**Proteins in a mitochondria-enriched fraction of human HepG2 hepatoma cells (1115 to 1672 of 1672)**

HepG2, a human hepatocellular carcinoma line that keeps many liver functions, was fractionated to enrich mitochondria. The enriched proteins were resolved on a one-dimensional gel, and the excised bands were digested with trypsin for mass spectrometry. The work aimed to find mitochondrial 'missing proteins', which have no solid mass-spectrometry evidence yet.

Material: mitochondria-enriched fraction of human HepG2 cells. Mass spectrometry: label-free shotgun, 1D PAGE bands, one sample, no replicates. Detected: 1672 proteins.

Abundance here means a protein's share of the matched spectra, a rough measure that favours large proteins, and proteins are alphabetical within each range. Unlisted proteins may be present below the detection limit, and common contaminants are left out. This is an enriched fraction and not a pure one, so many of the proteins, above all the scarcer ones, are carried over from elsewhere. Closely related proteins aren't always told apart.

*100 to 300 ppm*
Gene	Name
ABCA1	Phospholipid-transporting ATPase ABCA1
ABCC3	ATP-binding cassette sub-family C member 3
ABHD11	sn-1-specific diacylglycerol lipase ABHD11
ABHD13	Protein ABHD13
ACAD11	Acyl-CoA dehydrogenase family member 11
ACTR2	Actin-related protein 2
ADD1	Alpha-adducin
AFG2A	ATPase family gene 2 protein homolog A
AFG2B	ATPase family gene 2 protein homolog B
ALDOC	Fructose-bisphosphate aldolase C
ALG12	Dol-P-Man:Man(7)GlcNAc(2)-PP-Dol alpha-1,6-mannosyltransferase
AMACR	Alpha-methylacyl-CoA racemase
AMFR	E3 ubiquitin-protein ligase AMFR
AMT	Aminomethyltransferase, mitochondrial
ANKFY1	Rabankyrin-5
ARL2	ADP-ribosylation factor-like protein 2
ARSA	Arylsulfatase A
ARVCF	Splicing regulator ARVCF
ATP11B	Phospholipid-transporting ATPase IF
ATP6AP1	V-type proton ATPase subunit S1
ATP6AP2	Renin receptor
ATP7B	Copper-transporting ATPase 2
ATPAF2	ATP synthase mitochondrial F1 complex assembly factor 2
B3GALT6	Beta-1,3-galactosyltransferase 6
BAK1	Bcl-2 homologous antagonist/killer
BID	BH3-interacting domain death agonist
BSG	Basigin
C8orf82	UPF0598 protein C8orf82
CA12	Carbonic anhydrase 12
CAPZB	F-actin-capping protein subunit beta
CARS1	Cysteine--tRNA ligase, cytoplasmic
CCDC134	Coiled-coil domain-containing protein 134
CCDC90B	Coiled-coil domain-containing protein 90B, mitochondrial
CELSR1	Cadherin EGF LAG seven-pass G-type receptor 1
CELSR2	Cadherin EGF LAG seven-pass G-type receptor 2
CERS4	Ceramide synthase 4
CERS6	Ceramide synthase 6
CGN	Cingulin
CHD5	Chromodomain-helicase-DNA-binding protein 5
CHDH	Choline dehydrogenase, mitochondrial
CHST12	Carbohydrate sulfotransferase 12
CKB	Creatine kinase B-type
CLASP2	CLIP-associating protein 2
CLCN6	H(+)/Cl(-) exchange transporter 6
CLIC1	Chloride intracellular channel protein 1
CLINT1	Clathrin interactor 1
CLPX	ATP-dependent clpX-like chaperone, mitochondrial
CNTNAP1	Contactin-associated protein 1
COASY	Bifunctional coenzyme A synthase
COG2	Conserved oligomeric Golgi complex subunit 2
COG7	Conserved oligomeric Golgi complex subunit 7
COLGALT1	Procollagen galactosyltransferase 1
COPE	Coatomer subunit epsilon
CP	Ceruloplasmin
CPNE8	Copine-8
CPOX	Oxygen-dependent coproporphyrinogen-III oxidase, mitochondrial
CPSF6	Cleavage and polyadenylation specificity factor subunit 6
CPVL	Probable serine carboxypeptidase CPVL
CRAT	Carnitine O-acetyltransferase
CSE1L	Exportin-2
CSK	Tyrosine-protein kinase CSK
CTNNA2	Catenin alpha-2
CTPS1	CTP synthase 1
CTPS2	CTP synthase 2
CTSA	Lysosomal protective protein
CTSC	Dipeptidyl peptidase 1
CUL4A	Cullin-4A
DDAH2	Putative hydrolase DDAH2
DERA	Deoxyribose-phosphate aldolase
DHRS7B	Dehydrogenase/reductase SDR family member 7B
DHX29	ATP-dependent RNA helicase DHX29
DHX57	Putative ATP-dependent RNA helicase DHX57
DIAPH1	Protein diaphanous homolog 1
DNAAF5	Dynein axonemal assembly factor 5
DNAJA2	DnaJ homolog subfamily A member 2
DNAJB1	DnaJ homolog subfamily B member 1
DOCK1	Dedicator of cytokinesis protein 1
DPP9	Dipeptidyl peptidase 9
DPY19L1	Protein C-mannosyl-transferase DPY19L1
DYNC1LI1	Cytoplasmic dynein 1 light intermediate chain 1
EEA1	Early endosome antigen 1
EEF1D	Elongation factor 1-delta
EIF3F	Eukaryotic translation initiation factor 3 subunit F
EIF4A3	Eukaryotic initiation factor 4A-III
EIF6	Eukaryotic translation initiation factor 6
ENTPD7	Ectonucleoside triphosphate diphosphohydrolase 7
EPHA2	Ephrin type-A receptor 2
EPHX2	Bifunctional epoxide hydrolase 2
EPS15L1	Epidermal growth factor receptor substrate 15-like 1
ERBIN	Erbin
ETFDH	Electron transfer flavoprotein-ubiquinone oxidoreductase, mitochondrial
ETHE1	Persulfide dioxygenase ETHE1, mitochondrial
EXOC3	Exocyst complex component 3
EXOC6B	Exocyst complex component 6B
EXOC7	Exocyst complex component 7
FAAH	Fatty-acid amide hydrolase 1
FADS1	Acyl-CoA (8-3)-desaturase
FAF2	FAS-associated factor 2
FAM20C	Extracellular serine/threonine protein kinase FAM20C
FAM91A1	Protein FAM91A1
FCGRT	IgG receptor FcRn large subunit p51
FKBP9	Peptidyl-prolyl cis-trans isomerase FKBP9
FLRT3	Leucine-rich repeat transmembrane protein FLRT3
FOCAD	Focadhesin
FOXRED1	FAD-dependent oxidoreductase domain-containing protein 1
FOXRED2	FAD-dependent oxidoreductase domain-containing protein 2
FUCA1	Tissue alpha-L-fucosidase
FUNDC2	FUN14 domain-containing protein 2
GALNT7	N-acetylgalactosaminyltransferase 7
GATB	Glutamyl-tRNA(Gln) amidotransferase subunit B, mitochondrial
GATD3	Glutamine amidotransferase-like class 1 domain-containing protein 3, mitochondrial
GLIPR2	Golgi-associated plant pathogenesis-related protein 1
GLT8D1	Glycosyltransferase 8 domain-containing protein 1
GNS	N-acetylglucosamine-6-sulfatase
GOLIM4	Golgi integral membrane protein 4
GOLPH3	Golgi phosphoprotein 3
GTF2I	General transcription factor II-I
H6PD	GDH/6PGL endoplasmic bifunctional protein
HARS2	Histidine--tRNA ligase, mitochondrial
HEATR1	HEAT repeat-containing protein 1
HID1	Protein HID1
HIGD1A	HIG1 domain family member 1A, mitochondrial
HMOX1	Heme oxygenase 1
HPS5	BLOC-2 complex member HPS5
HSPH1	Heat shock protein 105 kDa
IDH1	Isocitrate dehydrogenase [NADP] cytoplasmic
IDH3A	Isocitrate dehydrogenase [NAD] subunit alpha, mitochondrial
IDI1	Isopentenyl-diphosphate Delta-isomerase 1
IFNGR1	Interferon gamma receptor 1
IGSF3	Immunoglobulin superfamily member 3
IKBIP	Inhibitor of nuclear factor kappa-B kinase-interacting protein
IL6ST	Interleukin-6 receptor subunit beta
IQGAP3	Ras GTPase-activating-like protein IQGAP3
IRGQ	Immunity-related GTPase family Q protein
ITFG1	T-cell immunomodulatory protein
ITGA5	Integrin alpha-5
ITM2B	Integral membrane protein 2B
IVD	Isovaleryl-CoA dehydrogenase, mitochondrial
JAK1	Tyrosine-protein kinase JAK1
KCTD5	BTB/POZ domain-containing protein KCTD5
KLB	Beta-klotho
LAP3	Cytosol aminopeptidase
LGMN	Legumain
LIPA	Lysosomal acid lipase/cholesteryl ester hydrolase
LMF2	Lipase maturation factor 2
LRP6	Low-density lipoprotein receptor-related protein 6
LRRC47	Leucine-rich repeat-containing protein 47
LSG1	Large subunit GTPase 1 homolog
LTN1	E3 ubiquitin-protein ligase listerin
MACROD1	ADP-ribose glycohydrolase MACROD1
MANSC1	MANSC domain-containing protein 1
MAP2K2	Dual specificity mitogen-activated protein kinase kinase 2
MAP4	Microtubule-associated protein 4
MCM5	DNA replication licensing factor MCM5
MCM7	DNA replication licensing factor MCM7
MCOLN1	Mucolipin-1
MDH1	Malate dehydrogenase, cytoplasmic
MELTF	Melanotransferrin
MET	Hepatocyte growth factor receptor
METTL13	eEF1A lysine and N-terminal methyltransferase
METTL15	12S rRNA N(4)-cytidine methyltransferase METTL15
MFSD10	Major facilitator superfamily domain-containing protein 10
MIOS	GATOR2 complex protein MIOS
MLYCD	Malonyl-CoA decarboxylase, mitochondrial
MPDU1	Mannose-P-dolichol utilization defect 1 protein
MRPL9	Large ribosomal subunit protein bL9m
MSH6	DNA mismatch repair protein Msh6
MTCH1	Mitochondrial carrier homolog 1
MTIF2	Translation initiation factor IF-2, mitochondrial
MTPAP	Poly(A) RNA polymerase, mitochondrial
MTREX	Exosome RNA helicase MTR4
MTX3	Metaxin-3
NAALADL1	Aminopeptidase NAALADL1
NACA	Nascent polypeptide-associated complex subunit alpha, muscle-specific form
NCAPG	Condensin complex subunit 3
NDUFAF3	NADH dehydrogenase [ubiquinone] 1 alpha subcomplex assembly factor 3
NDUFAF5	Arginine-hydroxylase NDUFAF5, mitochondrial
NDUFAF6	NADH dehydrogenase (ubiquinone) complex I, assembly factor 6
NDUFAF7	Protein arginine methyltransferase NDUFAF7, mitochondrial
NDUFS5	NADH dehydrogenase [ubiquinone] iron-sulfur protein 5
NDUFS8	NADH dehydrogenase [ubiquinone] iron-sulfur protein 8, mitochondrial
NFXL1	NF-X1-type zinc finger protein NFXL1
NUDT16	U8 snoRNA-decapping enzyme
NUFIP2	FMR1-interacting protein NUFIP2
NUP160	Nuclear pore complex protein Nup160
OSBPL3	Oxysterol-binding protein-related protein 3
OTUB1	Ubiquitin thioesterase OTUB1
P3H1	Prolyl 3-hydroxylase 1
P3H3	Prolyl 3-hydroxylase 3
P4HA2	Prolyl 4-hydroxylase subunit alpha-2
PAH	Phenylalanine-4-hydroxylase
PANX1	Pannexin-1
PARL	Presenilin-associated rhomboid-like protein, mitochondrial
PARS2	Probable proline--tRNA ligase, mitochondrial
PCBP1	Poly(rC)-binding protein 1
PCNX3	Pecanex-like protein 3
PDE3B	cGMP-inhibited 3',5'-cyclic phosphodiesterase 3B
PDXK	Pyridoxal kinase
PGAM5	Serine/threonine-protein phosphatase PGAM5, mitochondrial
PGK1	Phosphoglycerate kinase 1
PIK3R4	Phosphoinositide 3-kinase regulatory subunit 4
PLBD2	Putative phospholipase B-like 2
PLCG1	1-phosphatidylinositol 4,5-bisphosphate phosphodiesterase gamma-1
PLIN2	Perilipin-2
PLXNC1	Plexin-C1
PNKD	Probable thioesterase PNKD
PNP	Purine nucleoside phosphorylase
POGLUT2	Protein O-glucosyltransferase 2
POLDIP2	Polymerase delta-interacting protein 2
PPM1L	Protein phosphatase 1L
PPOX	Protoporphyrinogen oxidase
PRPS2/PRPS1	Ribose-phosphate pyrophosphokinase 2
PRPSAP2	Phosphoribosyl pyrophosphate synthase-associated protein 2
PSMA6	Proteasome subunit alpha type-6
PSMA7	Proteasome subunit alpha type-7
PSMB1	Proteasome subunit beta type-1
PSMC2	26S proteasome regulatory subunit 7
PSMC6	26S proteasome regulatory subunit 10B
PSMD11	26S proteasome non-ATPase regulatory subunit 11
PSMD2	26S proteasome non-ATPase regulatory subunit 2
PTK2	Focal adhesion kinase 1
PTPMT1	Phosphatidylglycerophosphatase and protein-tyrosine phosphatase 1
PTPN23	Tyrosine-protein phosphatase non-receptor type 23
PTPRS	Receptor-type tyrosine-protein phosphatase S
PTRHD1	Putative peptidyl-tRNA hydrolase PTRHD1
PURA	Transcriptional activator protein Pur-alpha
PURB	Transcriptional regulator protein Pur-beta
RAB14	Ras-related protein Rab-14
RAB17	Ras-related protein Rab-17
RAB1A	Ras-related protein Rab-1A
RAB32	Ras-related protein Rab-32
RAB34	Ras-related protein Rab-34
RAB35	Ras-related protein Rab-35
RAB43	Ras-related protein Rab-43
RAB5B	Ras-related protein Rab-5B
RAB8A	Ras-related protein Rab-8A
RBM39	RNA-binding protein 39
RCE1	CAAX prenyl protease 2
RDH10	Retinol dehydrogenase 10
RECQL	ATP-dependent DNA helicase Q1
RINT1	RAD50-interacting protein 1
ROCK2	Rho-associated protein kinase 2
RP2	Protein XRP2
RPL23	Large ribosomal subunit protein uL14
RPL7A	Large ribosomal subunit protein eL8
RPL8	Large ribosomal subunit protein uL2
RPLP1	Large ribosomal subunit protein P1
RPS15	Small ribosomal subunit protein uS19
RPUSD3	Mitochondrial mRNA pseudouridine synthase RPUSD3
SACM1L	Phosphatidylinositol-3-phosphatase SAC1
SCAMP3	Secretory carrier-associated membrane protein 3
SCO1	Protein SCO1 homolog, mitochondrial
SCP2	Sterol carrier protein 2
SDC4	Syndecan-4
SEC23B	Protein transport protein Sec23B
SEC23IP	SEC23-interacting protein
SERPINA5	Plasma serine protease inhibitor
SETD9	SET domain-containing protein 9
SF1	Splicing factor 1
SFT2D1	Vesicle transport protein SFT2A
SLC23A2	Solute carrier family 23 member 2
SLC25A17	Peroxisomal membrane protein PMP34
SLC25A25	Mitochondrial adenyl nucleotide antiporter SLC25A25
SLC38A9	Neutral amino acid transporter 9
SLC39A11	Zinc transporter ZIP11
SLC4A4	Electrogenic sodium bicarbonate cotransporter 1
SMC2	Structural maintenance of chromosomes protein 2
SMPD1	Sphingomyelin phosphodiesterase
SNAP23	Synaptosomal-associated protein 23
SNRPA1	U2 small nuclear ribonucleoprotein A'
SNX14	Sorting nexin-14
SPATS2L	SPATS2-like protein
SPTLC1	Serine palmitoyltransferase 1
SSB	Lupus La protein
SSRP1	FACT complex subunit SSRP1
STIP1	Stress-induced-phosphoprotein 1
STRN3	Striatin-3
STT3B	Dolichyl-diphosphooligosaccharide--protein glycosyltransferase subunit STT3B
STX12	Syntaxin-12
SUCLA2	Succinate--CoA ligase [ADP-forming] subunit beta, mitochondrial
SUGCT	Succinyl-CoA:glutarate CoA-transferase
SUN2	SUN domain-containing protein 2
SURF1	Surfeit locus protein 1
SZT2	KICSTOR complex protein SZT2
TACC1	Transforming acidic coiled-coil-containing protein 1
TBL2	Transducin beta-like protein 2
TDRKH	Tudor and KH domain-containing protein
TEFM	Transcription elongation factor, mitochondrial
TFB2M	Dimethyladenosine transferase 2, mitochondrial
TKT	Transketolase
TM7SF2	Delta(14)-sterol reductase TM7SF2
TM9SF3	Transmembrane 9 superfamily member 3
TMED5	Transmembrane emp24 domain-containing protein 5
TMEM131	Transmembrane protein 131
TMEM62	Transmembrane protein 62
TMEM63A	Mechanosensitive cation channel TMEM63A
TMEM94	Transmembrane protein 94
TMPO	Lamina-associated polypeptide 2, isoforms beta/gamma
TNFRSF21	Tumor necrosis factor receptor superfamily member 21
TNPO3	Transportin-3
TOMM22	Mitochondrial import receptor subunit TOM22 homolog
TOR1AIP1	Torsin-1A-interacting protein 1
TRAPPC11	Trafficking protein particle complex subunit 11
TRAPPC4	Trafficking protein particle complex subunit 4
TRIM71	E3 ubiquitin-protein ligase TRIM71
TRMT11	tRNA (guanine(10)-N(2))-methyltransferase TRMT11
TRPV4	Transient receptor potential cation channel subfamily V member 4
TSPAN14	Tetraspanin-14
TST	Thiosulfate sulfurtransferase
TTC38	Tetratricopeptide repeat protein 38
TUBG1	Tubulin gamma-1 chain
TXNRD1	Thioredoxin reductase 1, cytoplasmic
TXNRD2	Thioredoxin reductase 2, mitochondrial
UBA6	Ubiquitin-like modifier-activating enzyme 6
UBAC2	Ubiquitin-associated domain-containing protein 2
UBE2G2	Ubiquitin-conjugating enzyme E2 G2
USO1	General vesicular transport factor p115
USP10	Ubiquitin carboxyl-terminal hydrolase 10
USP8	Ubiquitin carboxyl-terminal hydrolase 8
UXS1	UDP-glucuronic acid decarboxylase 1
VARS2	Valine--tRNA ligase, mitochondrial
VASN	Vasorin
VASP	Vasodilator-stimulated phosphoprotein
VDAC1	Non-selective voltage-gated ion channel VDAC1
VEZT	Vezatin
VPS11	Vacuolar protein sorting-associated protein 11 homolog
VPS13B	Intermembrane lipid transfer protein VPS13B
VPS13D	Intermembrane lipid transfer protein VPS13D
VPS16	Vacuolar protein sorting-associated protein 16 homolog
VPS25	Vacuolar protein-sorting-associated protein 25
VPS33A	Vacuolar protein sorting-associated protein 33A
VPS37C	Vacuolar protein sorting-associated protein 37C
VSNL1	Visinin-like protein 1
WASF2	Actin-binding protein WASF2
WDR11	WD repeat-containing protein 11
WDR81	WD repeat-containing protein 81
YTHDF3	YTH domain-containing family protein 3
ZC3H7B	Zinc finger CCCH domain-containing protein 7B

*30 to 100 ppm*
Gene	Protein
ABCD1	ATP-binding cassette sub-family D member 1
ABHD17B	Alpha/beta hydrolase domain-containing protein 17B
ACBD3	Golgi resident protein GCP60
ACOT4	Peroxisomal succinyl-coenzyme A thioesterase
ACOT8	Acyl-coenzyme A thioesterase 8
ACP2	Lysosomal acid phosphatase
ACVR2A	Activin receptor type-2A
ADCK5	Uncharacterized aarF domain-containing protein kinase 5
AGO1	Protein argonaute-1
AGXT	Alanine--glyoxylate aminotransferase
AHCY	Adenosylhomocysteinase
ALDH7A1	Alpha-aminoadipic semialdehyde dehydrogenase
ALG1	Chitobiosyldiphosphodolichol beta-mannosyltransferase
ALKBH7	Alpha-ketoglutarate-dependent dioxygenase alkB homolog 7, mitochondrial
ALS2	Alsin
ANAPC5	Anaphase-promoting complex subunit 5
ANKRD17	Ankyrin repeat domain-containing protein 17
ANO10	Anoctamin-10
ANP32A/ANP32B	Acidic leucine-rich nuclear phosphoprotein 32 family member A
API5	Apoptosis inhibitor 5
ARFGEF3	Brefeldin A-inhibited guanine nucleotide-exchange protein 3
ARMCX3	Armadillo repeat-containing X-linked protein 3
ASS1	Argininosuccinate synthase
ATL3	Atlastin-3
ATP6V1B2	V-type proton ATPase subunit B, brain isoform
ATP6V1F	V-type proton ATPase subunit F
ATP7A	Copper-transporting ATPase 1
ATP8B1	Phospholipid-transporting ATPase IC
BCAP31	B-cell receptor-associated protein 31
BCKDK	Branched-chain alpha-ketoacid dehydrogenase kinase
BDH1	D-beta-hydroxybutyrate dehydrogenase, mitochondrial
BLTP2	Bridge-like lipid transfer protein family member 2
BROX	BRO1 domain-containing protein BROX
C11orf54	Ester hydrolase C11orf54
C1GALT1C1	C1GALT1-specific chaperone 1
C4BPA	C4b-binding protein alpha chain
CALD1	Caldesmon
CAMK2D	Calcium/calmodulin-dependent protein kinase type II subunit delta
CASK	Peripheral plasma membrane protein CASK
CAST	Calpastatin
CDIPT	CDP-diacylglycerol--inositol 3-phosphatidyltransferase
CHPF	Chondroitin sulfate synthase 2
CHSY1	Chondroitin sulfate synthase 1
CIB1	Calcium and integrin-binding protein 1
CLPP	ATP-dependent Clp protease proteolytic subunit, mitochondrial
CMPK1	UMP-CMP kinase
CNDP2	Cytosolic non-specific dipeptidase
CNNM4	Metal transporter CNNM4
CNOT7	CCR4-NOT transcription complex subunit 7
COG8	Conserved oligomeric Golgi complex subunit 8
COL2A1	Collagen alpha-1(II) chain
CUL1	Cullin-1
D2HGDH	D-2-hydroxyglutarate dehydrogenase, mitochondrial
DDB1	DNA damage-binding protein 1
DDX39A/DDX39B	ATP-dependent RNA helicase DDX39A
DDX46	Probable ATP-dependent RNA helicase DDX46
DDX5	Probable ATP-dependent RNA helicase DDX5
DHODH	Dihydroorotate dehydrogenase (quinone), mitochondrial
DHTKD1	2-oxoadipate dehydrogenase complex component E1
DNMT1	DNA (cytosine-5)-methyltransferase 1
DRG1	Developmentally-regulated GTP-binding protein 1
DUT	Deoxyuridine 5'-triphosphate nucleotidohydrolase, mitochondrial
DYM	Dymeclin
DYNC1LI2	Cytoplasmic dynein 1 light intermediate chain 2
EHBP1	EH domain-binding protein 1
EHD1	EH domain-containing protein 1
EIF2AK2	Interferon-induced, double-stranded RNA-activated protein kinase
EIF2B5	Translation initiation factor eIF2B subunit epsilon
EIF2D	Eukaryotic translation initiation factor 2D
EIF2S2	Eukaryotic translation initiation factor 2 subunit 2
EIF4H	Eukaryotic translation initiation factor 4H
ENTPD4	Ectonucleoside triphosphate diphosphohydrolase 4
EPS8	Epidermal growth factor receptor kinase substrate 8
ERN1	Serine/threonine-protein kinase/endoribonuclease IRE1
EXOC5	Exocyst complex component 5
EXOC8	Exocyst complex component 8
EXOG	Nuclease EXOG, mitochondrial
EXOSC7	Exosome complex component RRP42
EXT1	Exostosin-1
FASTKD2	FAST kinase domain-containing protein 2, mitochondrial
FEN1	Flap endonuclease 1
FIS1	Mitochondrial fission 1 protein
FKBP4	Peptidyl-prolyl cis-trans isomerase FKBP4
FKBP8	Peptidyl-prolyl cis-trans isomerase FKBP8
FLNB	Filamin-B
FMC1/LUC7L2	Protein FMC1 homolog
FUCA2	Plasma alpha-L-fucosidase
FYCO1	FYVE and coiled-coil domain-containing protein 1
GALC	Galactocerebrosidase
GALNS	N-acetylgalactosamine-6-sulfatase
GDAP1	Ganglioside-induced differentiation-associated protein 1
GFPT1	Glutamine--fructose-6-phosphate aminotransferase [isomerizing] 1
GNPDA1	Glucosamine-6-phosphate deaminase 1
GPR89A/GPR89B	Golgi pH regulator A
GRSF1	G-rich sequence factor 1
GTPBP8	GTP-binding protein 8
HACL1	2-hydroxyacyl-CoA lyase 1
HDHD3	Haloacid dehalogenase-like hydrolase domain-containing protein 3
HELZ2	3'-5' exoribonuclease HELZ2
HMGCS2	Hydroxymethylglutaryl-CoA synthase, mitochondrial
HSD17B2	17-beta-hydroxysteroid dehydrogenase type 2
HSPB1	Heat shock protein beta-1
IBA57	Iron-sulfur cluster assembly factor IBA57, mitochondrial
ISYNA1	Inositol-3-phosphate synthase 1
ITCH	E3 ubiquitin-protein ligase Itchy homolog
KDELR1	ER lumen protein-retaining receptor 1
KHSRP	Far upstream element-binding protein 2
KPNA4	Importin subunit alpha-3
LACTB	Serine beta-lactamase-like protein LACTB, mitochondrial
LAMTOR1	Ragulator complex protein LAMTOR1
LARGE2	Xylosyl- and glucuronyltransferase LARGE2
LDAH	Lipid droplet-associated hydrolase
LMTK2	Serine/threonine-protein kinase LMTK2
LPCAT3	Lysophospholipid acyltransferase 5
LRRC8D	Volume-regulated anion channel subunit LRRC8D
LRRC8E	Volume-regulated anion channel subunit LRRC8E
MAN2A2	Alpha-mannosidase 2x
MAN2B2	Epididymis-specific alpha-mannosidase
MARCKS	Myristoylated alanine-rich C-kinase substrate
MCF2L	Guanine nucleotide exchange factor DBS
MON1B	Vacuolar fusion protein MON1 homolog B
MRM3	rRNA methyltransferase 3, mitochondrial
MT-ND4	NADH-ubiquinone oxidoreductase chain 4
MTARC2	Mitochondrial amidoxime reducing component 2
MTERF3	Transcription termination factor 3, mitochondrial
MYO18A	Unconventional myosin-XVIIIa
NAA15	N-alpha-acetyltransferase 15, NatA auxiliary subunit
NAXD	ATP-dependent (S)-NAD(P)H-hydrate dehydratase
NCS1	Neuronal calcium sensor 1
NDRG3	Protein NDRG3
NMNAT3	Nicotinamide/nicotinic acid mononucleotide adenylyltransferase 3
NT5C2	Cytosolic purine 5'-nucleotidase
NT5DC2	5'-nucleotidase domain-containing protein 2
NT5DC3	5'-nucleotidase domain-containing protein 3
OSBPL11	Oxysterol-binding protein-related protein 11
P3H2	Prolyl 3-hydroxylase 2
PACC1	Proton-activated chloride channel
PALS2	Protein PALS2
PARP14	Protein mono-ADP-ribosyltransferase PARP14
PCYT1A	Choline-phosphate cytidylyltransferase A
PDCD4	Programmed cell death protein 4
PDK2	[Pyruvate dehydrogenase (acetyl-transferring)] kinase isozyme 2, mitochondrial
PDS5A	Sister chromatid cohesion protein PDS5 homolog A
PEX1	Peroxisomal ATPase PEX1
PEX6	Peroxisomal ATPase PEX6
PFKL	ATP-dependent 6-phosphofructokinase, liver type
PGAM1	Phosphoglycerate mutase 1
PGM2	Phosphopentomutase
PIK3C2A	Phosphatidylinositol 4-phosphate 3-kinase C2 domain-containing subunit alpha
PLBD1	Phospholipase B-like 1
PLD2	Phospholipase D2
PLS3	Plastin-3
POGLUT1	Protein O-glucosyltransferase 1
POLG	DNA polymerase subunit gamma-1
PRKACA	cAMP-dependent protein kinase catalytic subunit alpha
PRKAG1	5'-AMP-activated protein kinase subunit gamma-1
PRKCI	Protein kinase C iota type
PRMT5	Protein arginine N-methyltransferase 5
PRXL2A	Peroxiredoxin-like 2A
PSAT1	Phosphoserine aminotransferase
PSMC5	26S proteasome regulatory subunit 8
PYGL	Glycogen phosphorylase, liver form
QRSL1	Glutamyl-tRNA(Gln) amidotransferase subunit A, mitochondrial
QTRT1	Queuine tRNA-ribosyltransferase catalytic subunit 1
RAB18	Ras-related protein Rab-18
RAD50	DNA repair protein RAD50
RASA4B/RASA4	Ras GTPase-activating protein 4B
RCN1	Reticulocalbin-1
RFFL	E3 ubiquitin-protein ligase rififylin
RO60	RNA-binding protein RO60
RPRD1A	Regulation of nuclear pre-mRNA domain-containing protein 1A
SAR1B	Small COPII coat GTPase SAR1B
SCO2	Protein SCO2 homolog, mitochondrial
SDC1	Syndecan-1
SDF4	45 kDa calcium-binding protein
SERPINF1	Pigment epithelium-derived factor
SF3B3	Splicing factor 3B subunit 3
SLC25A26	Mitochondrial S-adenosylmethionine carrier protein
SLIT2	Slit homolog 2 protein
SMC1A	Structural maintenance of chromosomes protein 1A
SNX3	Sorting nexin-3
SPATA20	Spermatogenesis-associated protein 20
SPG11	Spatacsin
SPG21	Maspardin
SRSF1	Serine/arginine-rich splicing factor 1
STARD7	StAR-related lipid transfer protein 7, mitochondrial
STRAP	Serine-threonine kinase receptor-associated protein
SUCO	SUN domain-containing ossification factor
SV2A	Synaptic vesicle glycoprotein 2A
TARDBP	TAR DNA-binding protein 43
TCF25	Ribosome quality control complex subunit TCF25
TGM2	Protein-glutamine gamma-glutamyltransferase 2
TIMM17B	Mitochondrial import inner membrane translocase subunit Tim17-B
TLN2	Talin-2
TM7SF3	Transmembrane 7 superfamily member 3
TMEM106B	Transmembrane protein 106B
TMEM126B	Complex I assembly factor TMEM126B, mitochondrial
TMEM14C	Transmembrane protein 14C
TMEM161A	Transmembrane protein 161A
TMOD3	Tropomodulin-3
TMX4	Thioredoxin-related transmembrane protein 4
TPCN2	Two pore channel protein 2
TPD52L2	Tumor protein D54
TSNAX	Translin-associated protein X
TTC13	Tetratricopeptide repeat protein 13
TTI1	TELO2-interacting protein 1 homolog
TXN2	Thioredoxin, mitochondrial
UBAP2	Ubiquitin-associated protein 2
UNC45A	Protein unc-45 homolog A
UNC93B1	Protein unc-93 homolog B1
USP7	Ubiquitin carboxyl-terminal hydrolase 7
VBP1	Prefoldin subunit 3
VPS8	Vacuolar protein sorting-associated protein 8 homolog
VTA1	Vacuolar protein sorting-associated protein VTA1 homolog
WARS1	Tryptophan--tRNA ligase, cytoplasmic
XPNPEP1	Xaa-Pro aminopeptidase 1
XPO5	Exportin-5
ZDHHC13	Palmitoyltransferase ZDHHC13
ZNF622	Cytoplasmic 60S subunit biogenesis factor ZNF622
ZYX	Zyxin